## 6.8 kDa mitochondrial proteolipid-like (LOC557217) in Danio rerio

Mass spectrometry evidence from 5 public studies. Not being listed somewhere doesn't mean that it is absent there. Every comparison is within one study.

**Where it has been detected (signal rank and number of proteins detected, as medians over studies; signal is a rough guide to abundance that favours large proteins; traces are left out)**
  larval trunk: #480 of 5700 (1 study)
  embryo: #1300 of 7700 (1 study)
  eye: #810 of 2700 (1 study)
  larva: #960 of 3700 (2 studies, 440 to 1500)